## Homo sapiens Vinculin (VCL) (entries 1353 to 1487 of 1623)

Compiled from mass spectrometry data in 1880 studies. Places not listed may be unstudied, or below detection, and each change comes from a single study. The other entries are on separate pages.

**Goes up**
- human RPE1 cells arrested in G1 with palbociclib | palbociclib alone (enlarged) vs palbociclib plus Torin1 for 6 days | 1.6x (n=3)
- human SEM B-cell acute lymphoblastic leukemia cells carrying an auxin-inducible degron on CTCF | CTCF degradation by IAA (48 h) vs untreated | 1.4x (n=3)
- human SH-SY5Y neuroblastoma cells | retinoic acid (7 days) vs vehicle | 1.5x (n=3)
- human SH-SY5Y neuroblastoma cells | FT671 vs DMSO, undifferentiated | 1.6x (n=3)
- human SK-ES-1 Ewing sarcoma cells with doxycycline-inducible EWSR1-FLI1 shRNA | doxycycline-induced EWSR1-FLI1 knockdown vs untreated | 2x (n=3)
- skin tape strips from adults with moderate-to-severe atopic dermatitis, abrocitinib arm | abrocitinib 4 weeks vs before treatment, lesional skin | 1.5x (n=11)
- formalin-fixed paraffin-embedded soft tissue sarcoma tumours from patients | leiomyosarcoma vs undifferentiated pleomorphic sarcoma | 2.5x (n=10)
- human SW620 colorectal adenocarcinoma cells vs human SW480 colorectal adenocarcinoma cells | SW620 vs SW480 cells | 1.4x (n=3)
- laser-microdissected grey matter of temporal cortex from human post-mortem brain | semantic dementia vs non-demented controls | 2x (n=22)
- chromatin fraction of human U2OS cells | H2O2 (60 min) vs untreated | 1.7x (n=4)
- urine of adult people | CKD stage 5 vs healthy controls | 2.4x (n=6)
- urine of adult people | CKD stage 5 vs CKD stage 1 | 1.8x (n=9)
- human VCaP prostate cancer cells after 2 days in hormone-deprived medium | 1 nM R1881 for 14 h vs DMSO | 2.1x (n=3)
- human VCaP prostate cancer cells after 2 days in hormone-deprived medium | 1 nM R1881 for 28 h vs DMSO | 2.2x (n=3)
- tissue-engineered human veins | reconditioning with whole blood vs decellularized | 4.7x (n=15)
- laser-microdissected formalin-fixed post-mortem human brain tissue | MS chronic inactive lesion vs control white matter | 3.7x (n=3)

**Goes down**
- human 22Rv1 prostate cancer cells vs human RWPE-1 benign prostate epithelial cells | 22Rv1 prostate cancer cells vs benign RWPE-1 cells, both in MEM | 2.5x (n=3)
- human A549 lung carcinoma cells (lysate) | actinomycin D + nutlin-3a vs untreated | 2.7x (n=3)
- adrenal gland tissue from children | adrenocortical tumour vs normal adrenal tissue | 2.1x (n=32)
- primary human brain astrocytes cultured from healthy cortical tissue | HIV-1 and SARS-CoV-2 co-infection vs mock | 1.7x (n=3)
- primary B cells isolated from human peripheral blood and cultured | EBV infection (2 days) vs uninfected | 1.6x (n=3)
- primary B cells isolated from human peripheral blood and cultured | EBV infection (4 days) vs uninfected | 2.2x (n=3)
- primary B cells isolated from human peripheral blood and cultured | EBV infection (7 days) vs uninfected | 2.2x (n=3)
- primary B cells isolated from human peripheral blood and cultured | EBV infection (14 days) vs uninfected | 2.3x (n=3)
- primary B cells isolated from human peripheral blood and cultured | EBV infection (28 days) vs uninfected | 2.3x (n=3)
- serum from human adults depleted of abundant proteins | 4 months after COVID-19 vs acute phase | 1.9x (n=16)
- surgically resected breast tissue from patients with triple-negative breast cancer | triple-negative breast tumor vs matched adjacent non-tumor tissue | 1.5x (n=9)
- human cerebral organoids derived from stem cells | day 43 vs day 0 of differentiation | 1.7x (n=4)
- human cerebral organoids derived from stem cells | day 70 vs day 0 of differentiation | 1.6x (n=4)
- human cerebral organoids derived from stem cells | day 120 vs day 0 of differentiation | 1.5x (n=4)
- formalin-fixed paraffin-embedded tissue from colorectal cancer patients | primary colorectal cancer tumour vs normal colon tissue | 2x (n=16)
- colon tissue from colorectal cancer patients | colorectal cancer tumor vs adjacent normal tissue | 1.6x (n=45)
- cortical neurons differentiated from human induced pluripotent stem cells vs neural progenitor cells differentiated from human induced pluripotent stem cells | neurons vs neural progenitor cells | 5.6x (n=6)
- 10-week cortical organoids differentiated from human induced pluripotent stem cells vs human induced pluripotent stem cells (UCLiOO017-A-1 line) | cortical organoids (IDMA medium) vs undifferentiated iPSCs | 66x (n=3)
- 10-week cortical organoids differentiated from human induced pluripotent stem cells vs human induced pluripotent stem cells (UCLiOO017-A-1 line) | cortical organoids (BrainPhys medium) vs undifferentiated iPSCs | 56x (n=3)
- human neural stem cells differentiated in culture for 14 days vs human neural stem cells in culture | 14 days of differentiation (PBS) vs undifferentiated | 3.4x (n=3)
- human neocortex-derived neuroepithelial stem cell cultures | 30 days of differentiation vs undifferentiated stem cells | 7.9x (n=3)
- human neocortex-derived neuroepithelial stem cell cultures | 60 days of differentiation vs undifferentiated stem cells | 7.3x (n=3)
- human neocortex-derived neuroepithelial stem cell cultures | 90 days of differentiation vs undifferentiated stem cells | 6.5x (n=3)
- human neocortex-derived neuroepithelial stem cell cultures | 120 days of differentiation vs undifferentiated stem cells | 5.4x (n=2)
- embryoid bodies differentiated from human hi12 iPSCs vs human hi12 induced pluripotent stem cells | embryoid bodies vs iPSCs | 1.4x (n=3)
- embryoid bodies differentiated from human HS980 embryonic stem cells vs human HS980 embryonic stem cells | embryoid body differentiation vs undifferentiated stem cells | 1.4x (n=3)
- human HaCaT keratinocyte cells transduced with lentiviral shRNA | filaggrin shRNA knockdown vs scrambled shRNA control | 1.5x (n=4)
- human HEK293T cells | cysteine-free medium vs complete medium (24 h) | 1.6x (n=4)
- hepatic progenitor cells (day 9 of differentiation) derived from human embryonic stem cells | HNF4A SUMO consensus motif mutant (K365R, D367A) vs wild type, at day 9 | 1.7x (n=4)
- human HFF-1 foreskin fibroblasts | HCMV infection (48 h) vs mock, in wild-type cells | 1.7x (n=4)
- human HFF-1 foreskin fibroblasts | HCMV infection (72 h) vs mock, in wild-type cells | 2.3x (n=4)
- human HFF-1 foreskin fibroblasts | HCMV infection (48 h) vs mock, in ZAP knockout cells | 1.7x (n=4)
- human HFF-1 foreskin fibroblasts | HCMV infection (72 h) vs mock, in ZAP knockout cells | 2.1x (n=4)
- human HT-1080 fibrosarcoma cells | miR-940 overexpression vs control pre-miR transfection | 2.1x (n=4)
- human hiPSC-derived Ngn2-induced neurons vs human hiPSCs | Ngn2-induced neurons (18 days) vs hiPSCs | 8.9x (n=2)
- H9 human embryonic stem cells differentiating into induced neurons by NGN2 induction | day 1 vs day 0 of neuronal differentiation | 1.3x (n=2)
- H9 human embryonic stem cells differentiating into induced neurons by NGN2 induction | day 2 vs day 0 of neuronal differentiation | 2x (n=2)
- H9 human embryonic stem cells differentiating into induced neurons by NGN2 induction | day 4 vs day 0 of neuronal differentiation | 3x (n=2)
- H9 human embryonic stem cells differentiating into induced neurons by NGN2 induction | day 6 vs day 0 of neuronal differentiation | 3.8x (n=2); this study has 3 more such comparisons
- human iPSC-derived NGN2-induced glial-free excitatory neurons (igNeurons) differentiated from iPSCs | 9 days of differentiation vs undifferentiated iPSCs | 2.5x (n=3)
- human iPSC-derived NGN2-induced glial-free excitatory neurons (igNeurons) differentiated from iPSCs | day 40 neurons vs undifferentiated iPSCs | 2.2x (n=3)
- human iPSC-derived cells carrying doxycycline-inducible NGN2, cultured feeder-free | day 7 of neuronal induction vs undifferentiated iPSCs | 3.2x (n=3)
- human iPSC-derived cells carrying doxycycline-inducible NGN2, cultured feeder-free | day 14 of neuronal induction vs undifferentiated iPSCs | 5.2x (n=3)
- infrarenal abdominal aorta tissue from human adults | aneurysm tissue without thrombus vs control aorta | 4.8x (n=5)
- macrophages differentiated from human induced pluripotent stem cells | IFNγ plus LPS vs IL-4 (48 h) | 1.9x (n=3)
- human KOLF2.1J iPSCs differentiated into neurons in culture | day 3 of neuronal differentiation vs undifferentiated iPSCs | 3x (n=5)
- human KOLF2.1J iPSCs differentiated into neurons in culture | day 7 of neuronal differentiation vs undifferentiated iPSCs | 4.2x (n=5)
- human KOLF2.1J iPSCs differentiated into neurons in culture | day 10 of neuronal differentiation vs undifferentiated iPSCs | 3.2x (n=5)
- human KOLF2.1J iPSCs differentiated into neurons in culture | day 14 of neuronal differentiation vs undifferentiated iPSCs | 3.3x (n=5); this study has 2 more such comparisons
- human NGN3-inducible iPSC-derived neurons (NGN3m line) differentiated in culture | day 3 vs day 0 of doxycycline-induced NGN3 differentiation | 2.4x (n=3)
- human NGN3-inducible iPSC-derived neurons (NGN3m line) differentiated in culture | day 5 vs day 0 of doxycycline-induced NGN3 differentiation | 5.1x (n=3)
- human NGN3-inducible iPSC-derived neurons (NGN3m line) differentiated in culture | day 5 vs day 3 of doxycycline-induced NGN3 differentiation | 2.2x (n=3)
- human Ff-I01 iPSCs differentiated into hepatocyte-like cells in 2D culture | day 7 of differentiation vs day 0 iPSCs | 2.5x (n=3)
- human Ff-I01 iPSCs differentiated into hepatocyte-like cells in 2D culture | day 9 of differentiation vs day 0 iPSCs | 2.8x (n=3)
- human Ff-I01 iPSCs differentiated into hepatocyte-like cells in 2D culture | day 11 of differentiation vs day 0 iPSCs | 5.3x (n=3)
- human Ff-I01 iPSCs differentiated into hepatocyte-like cells in 2D culture | day 13 of differentiation vs day 0 iPSCs | 5.9x (n=3); this study has 2 more such comparisons
- adjacent non-tumour kidney tissue from patients with chromophobe renal cell carcinoma | chromophobe renal cell carcinoma tumour vs adjacent healthy kidney tissue | 1.8x (n=10)
- fresh-frozen tumour tissue from patients with liver or bile duct cancers | hepatocellular carcinoma vs intrahepatic cholangiocarcinoma on normal liver | 3.1x (n=6)
- liver tissue of patients with metastatic colorectal cancer vs colon tissue of patients with metastatic colorectal cancer | liver metastasis vs normal adjacent colon mucosa | 2.6x (n=4)
- surgically resected lung tissue from lung adenocarcinoma patients | lung adenocarcinoma vs matched adjacent normal lung | 2.7x (n=22)
- lung tissue of non-small cell lung cancer patients | lung tumor vs normal tumor-adjacent tissue | 1.8x (n=25)
- early-stage non-small cell lung cancer tumours | large cell neuroendocrine carcinoma vs adenocarcinoma | 1.3x (n=10)
- monocyte-derived myeloid cells from healthy human blood donors vs monocytes from healthy human blood donors | M1 macrophages vs monocytes | 1.8x (n=3)
- WHO grade I meningioma tumour tissue from patients | formalin-fixed paraffin-embedded vs fresh frozen preservation | 1.7x (n=8)
- human iPSC-derived patterned motor neurons | differentiation time point 10 vs time point 1 | 2.8x (n=2)
- monocyte-derived myeloid cells from healthy human blood donors | CAF-induced MDSC vs immature dendritic cells | 2.1x (n=3)
- neural progenitor cells differentiated from human induced pluripotent stem cells vs human induced pluripotent stem cells | neural progenitor cells vs pluripotent stem cells | 2.5x (n=6)
- 3D neural stem cell spheroids derived from human SBAD2 iPSCs by neural induction vs human SBAD2 induced pluripotent stem cells | day 21 neural stem cells vs day 0 iPSCs | 4.4x (n=5)
- human pancreatic ductal adenocarcinoma cells | sotorasib (5 days) vs DMSO | 1.5x (n=3)
- human PaTu-8902 pancreatic cancer cells | 5 uM brequinar (24 h) vs DMSO | 1.5x (n=3)
- human PaTu-8902 pancreatic cancer cells | 500 nM brequinar (7 days) vs DMSO | 1.5x (n=3)
- human PaTu-8902 pancreatic cancer cells | 5 uM brequinar (7 days) vs DMSO | 1.4x (n=3)
- human RD embryonal rhabdomyosarcoma cells | STAU1 knockdown vs control | 1.5x (n=3)
- human ReNcell neural stem cells differentiated into neurons | day 18 vs day 0 of neuronal induction, 3D culture | 1.7x (n=2)
- human SH-SY5Y neuroblastoma cells | differentiated vs undifferentiated, wild type | 2x (n=3)
- human SH-SY5Y neuroblastoma cells | differentiation for 10 days vs undifferentiated, wild type | 1.6x (n=3)
- human pluripotent stem cells differentiating into cerebral organoids | 4 days vs 0 min of differentiation | 1.4x (n=4)
- human pluripotent stem cells differentiating into cerebral organoids | 8 days vs 0 min of differentiation | 1.7x (n=4)
- human SW620 colorectal cancer cells | oxaliplatin vs untreated, both with scramble siRNA | 1.8x (n=3)
- human SW620 colorectal cancer cells | oxaliplatin vs untreated, both with OGT knockdown | 1.8x (n=3)
- in vitro stimulated primary human T cells | chronic vs acute stimulation at day 8 | 1.9x (n=3)
- intact dorsal forebrain-enriched telencephalic organoids grown from human H9 embryonic stem cells | day 90 vs day 60 | 1.4x (n=3)
- serum-free conditioned medium from PMA-differentiated human THP-1 macrophages | M1 polarisation (IFN-γ and LPS) vs unpolarised M0 | 1.6x (n=3)
- human UM-Chor1 chordoma cells expressing Cas9 | TBXT-inhibiting DARPin D4 vs control DARPin E3_5, both with non-targeting sgRNA | 1.8x (n=3)
- human UM-Chor1 chordoma cells expressing Cas9 | TBXT-inhibiting DARPin D4 vs control DARPin E3_5, both with IGFBP3 knockout | 1.6x (n=3)

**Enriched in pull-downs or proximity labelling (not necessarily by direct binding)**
- anti-FLAG pull-downs from human 293 cells transfected with FLAG-AK2 vs anti-FLAG pull-downs from human 293 cells transfected with empty vector | FLAG-AK2 pull-down vs empty vector pull-down, both SDA crosslinked in cells | 2.1x (n=3)
- neutravidin pull-downs of biotinylated proteins from human adipocytes differentiated in culture from adipose-derived progenitor cells | PLIN1-APEX2 labeling vs negative control without H2O2, both with forskolin | quantified only in PLIN1 Fsk (n=3)
- immunoprecipitates from DSP-crosslinked human HCT116 cells | anti-PDZD8 immunoprecipitation vs no-antibody control | 3.7x (n=3)
- immunoprecipitates from DSP-crosslinked human HCT116 cells | anti-Protrudin immunoprecipitation vs no-antibody control | 15x (n=3)
- streptavidin pull-downs of biotinylated proteins from human HEK293 cells | APEX2-CFTR WT pull-down vs non-transfected cells | 13x (n=3)
- streptavidin pull-downs of probe-labeled proteins from HEK293 cell lysate | 10 µM P4:30 probe vs DMSO without probe | 3.7x (n=4, technical repeats)
- APEX2 proximity-labelling streptavidin pull-downs from human HEK293 Flp-In T-REx cells | APEX2-ULK1 vs APEX2 alone, both with non-targeting siRNA | 3.7x (n=3)
- APEX2 proximity-labelling streptavidin pull-downs from human HEK293 Flp-In T-REx cells | APEX2-ULK1 vs APEX2 alone, both with FIP200 siRNA | 2.8x (n=3)
- streptavidin pull-downs of biotinylated proteins from human HEK293T cells | APEX2-HspB2 with equimolar HspB3 vs APEX2-NLS control | 2.3x (n=2)
- Virotrap particle anti-FLAG pull-downs from human HEK293T cells | PXN full-length pull-down vs eDHFR control | 21x (n=3)
- Virotrap particle anti-FLAG pull-downs from human HEK293T cells | PXN N-terminal proteoform pull-down vs eDHFR control | 7x (n=3)
- streptavidin pull-downs from human HLF hepatocellular carcinoma cells expressing doxycycline-induced BirA-tagged proteins | BirA-alpha-catenin pull-down vs BirA empty vector | 2.2x (n=3)
- streptavidin BioID pull-downs from human LX-2 hepatic stellate cells | BirA-YAP pull-down vs BirA empty | 2.3x (n=3)
- streptavidin BioID pull-downs from human LX-2 hepatic stellate cells | BirA-TAZ pull-down vs BirA empty | 5.4x (n=3)
- streptavidin pull-downs from a human pancreatic cell line (KP4, Suit-2 or h6c7) expressing BirA* constructs | BirA*-KRasG12V pull-down vs BirA* alone, cells on plastic dishes | 2.5x (n=3)
- APEX2 proximity-labelling streptavidin pull-downs from human U2OS Flp-In T-REx cells expressing mitochondria-anchored FRB-FIS1 | APEX2-ULK1 wild type vs APEX2 alone, both tethered to mitochondria | 3.6x (n=3)
- streptavidin pull-downs from human U87MG glioma cells | surface-biotinylated capture vs control capture, normoxia | quantified only in Surface normoxia (n=3)
- streptavidin pull-downs from human U87MG glioma cells | surface-biotinylated capture vs control capture, hypoxia | quantified only in Surface hypoxia (n=3)
- streptavidin pull-downs from human U87MG glioma cells | endocytosed biotinylated capture vs control capture, normoxia | quantified only in Endocytosed normoxia (n=3)

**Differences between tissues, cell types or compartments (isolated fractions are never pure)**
- Homo sapiens | embryonal carcinoma cells vs foreskin fibroblasts | 3.2x lower (n=3)
- Homo sapiens A549 cells | late vs early endosomes, infected without amphotericin B | 1.7x higher (n=3)
- Homo sapiens | primary adipocytes vs stromal vascular fraction | 2.3x higher (n=7)
- guanidine-HCl extracts of thoracic aortic aneurysm tissue from patients | anion exchange late peak vs protein extract | 2.1x lower (n=3)
- guanidine-HCl extracts of thoracic aortic aneurysm tissue from patients | anion exchange early peak vs protein extract | 2.2x lower (n=3)
- Homo sapiens ascites | EV-rich SEC fraction vs bulk protein SEC fraction | 8.2x higher (n=12)
- Homo sapiens | blood outgrowth endothelial cells vs umbilical vein endothelial cells, both untreated | 1.9x higher (n=3)
- extracellular vesicles isolated by density gradient from postmortem brain tissue of individuals with Alzheimer's disease | density fraction 7 (mitochondria-enriched EVs) vs fraction 4 (endo-lysosomal-enriched EVs) | 1.6x higher (n=8)
- Homo sapiens | cancer-associated fibroblasts vs cancer cell lines | 2.5x higher (n=3)
- Homo sapiens cardiac progenitor cells extracellular vesicles | P2 subpopulation vs unfractionated bulk sEVs | 1.7x lower (n=4)
- small extracellular vesicles from human cardiac progenitor cell cultures, SEC-separated | P1 vs P2 subpopulation | 2x higher (n=4)
- Homo sapiens CD4+ T cells | nucleus vs cytosol, resting cells | 4.5x lower (n=3)
- Homo sapiens CD4+ T cells | membrane/organelle fraction vs cytosol, resting cells | 3.5x lower (n=3)
- Homo sapiens | artery vs adjacent parenchyma, non-demented control | quantified only in Control artery (n=4)
- cortical brain tissue of healthy adult humans | isolated cerebral vessels vs bulk cortical tissue | 12x higher (n=4)